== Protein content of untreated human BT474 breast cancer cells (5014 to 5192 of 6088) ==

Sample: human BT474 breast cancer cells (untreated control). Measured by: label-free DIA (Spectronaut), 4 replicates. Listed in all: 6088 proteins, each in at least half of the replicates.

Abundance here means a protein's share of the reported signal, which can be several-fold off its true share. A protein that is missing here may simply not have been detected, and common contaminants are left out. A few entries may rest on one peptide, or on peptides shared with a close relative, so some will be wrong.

Histone deacetylase 7 (HDAC7) [Q8WUI4]: 6.9 ppm; Periodic tryptophan protein 2 homolog (PWP2) [Q15269]: 6.9 ppm; Mitochondrial intermembrane space import and assembly protein 40 (CHCHD4) [Q8N4Q1]: 6.9 ppm; Zinc finger and BTB domain-containing protein 11 (ZBTB11) [O95625]: 6.9 ppm; Mitogen-activated protein kinase kinase kinase 4 (MAP3K4) [Q9Y6R4]: 6.9 ppm; B-cell lymphoma 3 protein (BCL3) [P20749]: 6.9 ppm; Sister chromatid cohesion protein DCC1 (DSCC1) [Q9BVC3]: 6.9 ppm; Required for excision 1-B domain-containing protein (REX1BD) [Q96EN9]: 6.9 ppm; Segment polarity protein dishevelled homolog DVL-3 (DVL3) [Q92997]: 6.9 ppm; GDNF family receptor alpha-1 (GFRA1) [P56159]: 6.9 ppm; Non-structural maintenance of chromosomes element 4 homolog A (NSMCE4A) [Q9NXX6]: 6.9 ppm; Zinc finger homeobox protein 3 (ZFHX3) [Q15911]: 6.9 ppm; ATP synthase peripheral stalk subunit F6, mitochondrial (ATP5PF) [P18859]: 6.9 ppm; 5-taurinomethyluridine-[tRNA] synthase subunit MTO1, mitochondrial (MTO1) [Q9Y2Z2]: 6.9 ppm; Cytosolic endo-beta-N-acetylglucosaminidase (ENGASE) [Q8NFI3]: 6.9 ppm; Golgi integral membrane protein 4 (GOLIM4) [O00461]: 6.9 ppm; GATOR1 complex protein NPRL3 (NPRL3) [Q12980]: 6.8 ppm; MAD2L1-binding protein (MAD2L1BP) [Q15013]: 6.8 ppm; ATP-binding cassette sub-family D member 3 (ABCD3) [P28288]: 6.8 ppm; StAR-related lipid transfer protein 13 (STARD13) [Q9Y3M8]: 6.8 ppm.
ADP-ribose glycohydrolase MACROD2 (MACROD2) [A1Z1Q3]: 6.8 ppm; WD repeat, SAM and U-box domain-containing protein 1 (WDSUB1) [Q8N9V3]: 6.8 ppm; Hamartin (TSC1) [Q92574]: 6.8 ppm; Polycomb complex protein BMI-1 (BMI1) [P35226]: 6.8 ppm; SLIT-ROBO Rho GTPase-activating protein 2 (SRGAP2) [O75044]: 6.8 ppm; Hepatocyte nuclear factor 3-alpha (FOXA1) [P55317]: 6.8 ppm; F-box/WD repeat-containing protein 11 (FBXW11) [Q9UKB1]: 6.8 ppm; Protein Mis18-alpha (MIS18A) [Q9NYP9]: 6.8 ppm; Phosphatidylinositol 4,5-bisphosphate 5-phosphatase A (INPP5J) [Q15735]: 6.8 ppm; Valine--tRNA ligase, mitochondrial (VARS2) [Q5ST30]: 6.8 ppm; Receptor-type tyrosine-protein phosphatase gamma (PTPRG) [P23470]: 6.7 ppm; NADH dehydrogenase [ubiquinone] iron-sulfur protein 6, mitochondrial (NDUFS6) [O75380]: 6.7 ppm; PHD finger protein 10 (PHF10) [Q8WUB8]: 6.7 ppm; Kinesin-like protein KIF3B (KIF3B) [O15066]: 6.7 ppm; Calcium/calmodulin-dependent protein kinase kinase 1 (CAMKK1) [Q8N5S9]: 6.7 ppm; Methylmalonyl-CoA epimerase, mitochondrial (MCEE) [Q96PE7]: 6.7 ppm; Mitogen-activated protein kinase kinase kinase 20 (MAP3K20) [Q9NYL2]: 6.7 ppm; Probable ATP-dependent RNA helicase DHX34 (DHX34) [Q14147]: 6.7 ppm; Protein angel homolog 1 (ANGEL1) [Q9UNK9]: 6.7 ppm; Cell growth-regulating nucleolar protein (LYAR) [Q9NX58]: 6.7 ppm.
R3H domain-containing protein 1 (R3HDM1) [Q15032]: 6.7 ppm; M-phase phosphoprotein 6 (MPHOSPH6) [Q99547]: 6.7 ppm; Torsin-1A-interacting protein 2, isoform IFRG15 (TOR1AIP2) [Q9H496]: 6.7 ppm; Agrin (AGRN) [O00468]: 6.7 ppm; Synaptotagmin-7 (SYT7) [O43581]: 6.7 ppm; Telomerase-binding protein EST1A (SMG6) [Q86US8]: 6.7 ppm; Kinetochore-associated protein NSL1 homolog (NSL1) [Q96IY1]: 6.7 ppm; Protein ecdysoneless homolog (ECD) [O95905]: 6.6 ppm; Chromobox protein homolog 8 (CBX8) [Q9HC52]: 6.6 ppm; LIM and calponin homology domains-containing protein 1 (LIMCH1) [Q9UPQ0]: 6.6 ppm; Laminin subunit beta-1 (LAMB1) [P07942]: 6.6 ppm; E3 ubiquitin-protein ligase RNF123 (RNF123) [Q5XPI4]: 6.6 ppm; LisH domain-containing protein ARMC9 (ARMC9) [Q7Z3E5]: 6.6 ppm; Nuclear valosin-containing protein-like (NVL) [O15381]: 6.6 ppm; Signal peptide peptidase-like 2A (SPPL2A) [Q8TCT8]: 6.6 ppm; Sorbin and SH3 domain-containing protein 2 (SORBS2) [O94875]: 6.6 ppm; Disintegrin and metalloproteinase domain-containing protein 17 (ADAM17) [P78536]: 6.6 ppm; Coiled-coil domain-containing protein 12 (CCDC12) [Q8WUD4]: 6.6 ppm; Protein phosphatase 1 regulatory subunit 12B (PPP1R12B) [O60237]: 6.5 ppm; Patatin-like phospholipase domain-containing protein 2 (PNPLA2) [Q96AD5]: 6.5 ppm.
RalBP1-associated Eps domain-containing protein 2 (REPS2) [Q8NFH8]: 6.5 ppm; PRKR-interacting protein 1 (PRKRIP1) [Q9H875]: 6.5 ppm; Peptidyl-tRNA hydrolase 2, mitochondrial (PTRH2) [Q9Y3E5]: 6.5 ppm; Shiftless antiviral inhibitor of ribosomal frameshifting protein (SHFL) [Q9NUL5]: 6.5 ppm; RPA-interacting protein (RPAIN) [Q86UA6]: 6.5 ppm; Calcium uptake protein 2, mitochondrial (MICU2) [Q8IYU8]: 6.5 ppm; Syntaxin-8 (STX8) [Q9UNK0]: 6.5 ppm; Armadillo repeat-containing protein 10 (ARMC10) [Q8N2F6]: 6.5 ppm; Lysophospholipid acyltransferase 5 (LPCAT3) [Q6P1A2]: 6.5 ppm; Serine/threonine-protein kinase tousled-like 1 (TLK1) [Q9UKI8]: 6.5 ppm; Regulator of G-protein signaling 3 (RGS3) [P49796]: 6.5 ppm; Paired amphipathic helix protein Sin3b (SIN3B) [O75182]: 6.4 ppm; Intraflagellar transport protein 122 homolog (IFT122) [Q9HBG6]: 6.4 ppm; Non-structural maintenance of chromosomes element 3 homolog (NSMCE3) [Q96MG7]: 6.4 ppm; Ribosome biogenesis protein NSA2 homolog (NSA2) [O95478]: 6.4 ppm; Sesquipedalian-1 (PHETA1) [Q8N4B1]: 6.4 ppm; Protein phosphatase 1F (PPM1F) [P49593]: 6.4 ppm; tRNA-uridine aminocarboxypropyltransferase 2 (DTWD2) [Q8NBA8]: 6.4 ppm; Meiosis regulator and mRNA stability factor 1 (MARF1) [Q9Y4F3]: 6.4 ppm; Serine/threonine-protein kinase TAO2 (TAOK2) [Q9UL54]: 6.4 ppm.
Outer dense fiber protein 2 (ODF2) [Q5BJF6]: 6.4 ppm; Myotubularin-related protein 13 (SBF2) [Q86WG5]: 6.4 ppm; Sestrin-2 (SESN2) [P58004]: 6.4 ppm; Structural maintenance of chromosomes protein 5 (SMC5) [Q8IY18]: 6.3 ppm; Perilipin-2 (PLIN2) [Q99541]: 6.3 ppm; FERM domain-containing protein 4A (FRMD4A) [Q9P2Q2]: 6.3 ppm; WD repeat-containing protein 36 (WDR36) [Q8NI36]: 6.3 ppm; Oxysterols receptor LXR-beta (NR1H2) [P55055]: 6.3 ppm; Transmembrane emp24 domain-containing protein 7 (TMED7) [Q9Y3B3]: 6.3 ppm; STING ER exit protein (STEEP1) [Q9H5V9]: 6.3 ppm; Type 1 phosphatidylinositol 4,5-bisphosphate 4-phosphatase (PIP4P1) [Q86T03]: 6.3 ppm; 1-acylglycerol-3-phosphate O-acyltransferase ABHD5 (ABHD5) [Q8WTS1]: 6.3 ppm; Ubiquitin domain-containing protein 2 (UBTD2) [Q8WUN7]: 6.3 ppm; Rho guanine nucleotide exchange factor 5 (ARHGEF5) [Q12774]: 6.3 ppm; Putative heat shock protein HSP 90-beta-3 (HSP90AB3P) [Q58FF7]: 6.3 ppm; Zinc finger and BTB domain-containing protein 43 (ZBTB43) [O43298]: 6.3 ppm; DISP complex protein LRCH3 (LRCH3) [Q96II8]: 6.3 ppm; GATOR2 complex protein WDR59 (WDR59) [Q6PJI9]: 6.2 ppm; Serine/threonine-protein kinase LMTK2 (LMTK2) [Q8IWU2]: 6.2 ppm; Abl interactor 2 (ABI2) [Q9NYB9]: 6.2 ppm.
Long-chain fatty acid transport protein 3 (SLC27A3) [Q5K4L6]: 6.2 ppm; 2-oxoglutarate and iron-dependent oxygenase domain-containing protein 2 (OGFOD2) [Q6N063]: 6.2 ppm; NK-tumor recognition protein (NKTR) [P30414]: 6.2 ppm; Centromere protein S (CENPS) [Q8N2Z9]: 6.2 ppm; Nik-related protein kinase (NRK) [Q7Z2Y5]: 6.2 ppm; Origin recognition complex subunit 6 (ORC6) [Q9Y5N6]: 6.2 ppm; E3 ubiquitin-protein ligase AMFR (AMFR) [Q9UKV5]: 6.2 ppm; KICSTOR complex protein SZT2 (SZT2) [Q5T011]: 6.2 ppm; Killer cell lectin-like receptor subfamily G member 2 (KLRG2) [A4D1S0]: 6.2 ppm; Leucyl-cystinyl aminopeptidase (LNPEP) [Q9UIQ6]: 6.2 ppm; Protein FAM110A (FAM110A) [Q9BQ89]: 6.2 ppm; CAAX prenyl protease 1 homolog (ZMPSTE24) [O75844]: 6.2 ppm; Transcription factor SOX-13 (SOX13) [Q9UN79]: 6.2 ppm; Nucleotide triphosphate diphosphatase NUDT15 (NUDT15) [Q9NV35]: 6.2 ppm; Inhibitor of growth protein 2 (ING2) [Q9H160]: 6.2 ppm; CD44 antigen (CD44) [P16070]: 6.2 ppm; Proline-rich protein PRCC (PRCC) [Q92733]: 6.2 ppm; Protein spire homolog 1 (SPIRE1) [Q08AE8]: 6.2 ppm; Arginase-2, mitochondrial (ARG2) [P78540]: 6.1 ppm; BOS complex subunit NOMO3 (NOMO3/NOMO1/NOMO2) [P69849]: 6.1 ppm.
Mediator of RNA polymerase II transcription subunit 7 (MED7) [O43513]: 6.1 ppm; Vimentin-type intermediate filament-associated coiled-coil protein (VMAC) [Q2NL98]: 6.1 ppm; 5'-AMP-activated protein kinase subunit beta-2 (PRKAB2) [O43741]: 6.1 ppm; RING finger protein unkempt homolog (UNK) [Q9C0B0]: 6.1 ppm; TBC1 domain family member 14 (TBC1D14) [Q9P2M4]: 6.1 ppm; Large ribosomal subunit protein bL32m (MRPL32) [Q9BYC8]: 6.1 ppm; Mesoderm induction early response protein 1 (MIER1) [Q8N108]: 6.1 ppm; E3 ubiquitin-protein ligase RNF34 (RNF34) [Q969K3]: 6.1 ppm; Biogenesis of lysosome-related organelles complex 1 subunit 6 (BLOC1S6) [Q9UL45]: 6.1 ppm; DNA fragmentation factor subunit beta (DFFB) [O76075]: 6.1 ppm; Serine/threonine-protein phosphatase 2A 55 kDa regulatory subunit B delta isoform (PPP2R2D) [Q66LE6]: 6.1 ppm; Solute carrier family 2, facilitated glucose transporter member 10 (SLC2A10) [O95528]: 6.1 ppm; Vitamin K epoxide reductase complex subunit 1 (VKORC1) [Q9BQB6]: 6.1 ppm; Target of rapamycin complex 2 subunit MAPKAP1 (MAPKAP1) [Q9BPZ7]: 6.1 ppm; Pre-B-cell leukemia transcription factor-interacting protein 1 (PBXIP1) [Q96AQ6]: 6.1 ppm; Regulator of nonsense transcripts 3B (UPF3B) [Q9BZI7]: 6 ppm; Histone-lysine N-methyltransferase SETD1B (SETD1B) [Q9UPS6]: 6 ppm; E3 ubiquitin-protein ligase RAD18 (RAD18) [Q9NS91]: 6 ppm; FYVE, RhoGEF and PH domain-containing protein 4 (FGD4) [Q96M96]: 6 ppm; Importin-13 (IPO13) [O94829]: 6 ppm.
Ubiquitin-conjugating enzyme E2 Q2 (UBE2Q2) [Q8WVN8]: 6 ppm; Citramalyl-CoA lyase, mitochondrial (CLYBL) [Q8N0X4]: 6 ppm; Intermembrane lipid transfer protein VPS13A (VPS13A) [Q96RL7]: 6 ppm; Arginine-glutamic acid dipeptide repeats protein (RERE) [Q9P2R6]: 6 ppm; Protein Jade-3 (JADE3) [Q92613]: 6 ppm; StAR-related lipid transfer protein 5 (STARD5) [Q9NSY2]: 6 ppm; FHF complex subunit HOOK-interacting protein 1B (FHIP1B) [Q8N612]: 6 ppm; Outer kinetochore KNL1 complex subunit KNL1 (KNL1) [Q8NG31]: 6 ppm; C-Jun-amino-terminal kinase-interacting protein 3 (MAPK8IP3) [Q9UPT6]: 6 ppm; Selenocysteine lyase (SCLY) [Q96I15]: 6 ppm; H/ACA ribonucleoprotein complex non-core subunit NAF1 (NAF1) [Q96HR8]: 6 ppm; ETS domain-containing transcription factor ERF (ERF) [P50548]: 6 ppm; Bis(monoacylglycero)phosphate synthase CLN5 (CLN5) [O75503]: 5.9 ppm; E3 ubiquitin-protein ligase XIAP (XIAP) [P98170]: 5.9 ppm; Protein OSCP1 (OSCP1) [Q8WVF1]: 5.9 ppm; SR-related and CTD-associated factor 8 (SCAF8) [Q9UPN6]: 5.9 ppm; Large ribosomal subunit protein mL42 (MRPL42) [Q9Y6G3]: 5.9 ppm; HAUS augmin-like complex subunit 5 (HAUS5) [O94927]: 5.9 ppm; E3 ubiquitin-protein ligase RING2 (RNF2) [Q99496]: 5.9 ppm; FRAS1-related extracellular matrix protein 2 (FREM2) [Q5SZK8]: 5.9 ppm.
Type II inositol 1,4,5-trisphosphate 5-phosphatase (INPP5B) [P32019]: 5.9 ppm; Ferry endosomal RAB5 effector complex subunit 3 (FERRY3) [Q9NQ89]: 5.9 ppm; Erbin (ERBIN) [Q96RT1]: 5.8 ppm; tRNA (adenine(58)-N(1))-methyltransferase, mitochondrial (TRMT61B) [Q9BVS5]: 5.8 ppm; Histone acetyltransferase KAT5 (KAT5) [Q92993]: 5.8 ppm; Protein CLEC16A (CLEC16A) [Q2KHT3]: 5.8 ppm; Rho-related GTP-binding protein RhoB (RHOB) [P62745]: 5.8 ppm; Serine/threonine-protein kinase greatwall (MASTL) [Q96GX5]: 5.8 ppm; DNA repair protein RAD51 homolog 3 (RAD51C) [O43502]: 5.8 ppm; Ectonucleotide pyrophosphatase/phosphodiesterase family member 5 (ENPP5) [Q9UJA9]: 5.8 ppm; Leucine-rich repeat-containing protein 14 (LRRC14) [Q15048]: 5.8 ppm; Ubiquinone biosynthesis O-methyltransferase, mitochondrial (COQ3) [Q9NZJ6]: 5.8 ppm; SPRY domain-containing protein 7 (SPRYD7) [Q5W111]: 5.8 ppm; Ankyrin repeat domain-containing protein 49 (ANKRD49) [Q8WVL7]: 5.8 ppm; Protein HTATIP2 (HTATIP2) [Q9BUP3]: 5.8 ppm; Dynamin-binding protein (DNMBP) [Q6XZF7]: 5.7 ppm; Tudor domain-containing protein 3 (TDRD3) [Q9H7E2]: 5.7 ppm; Arginyl-tRNA--protein transferase 1 (ATE1) [O95260]: 5.7 ppm; Bridge-like lipid transfer protein family member 3A (BLTP3A) [Q6BDS2]: 5.7 ppm.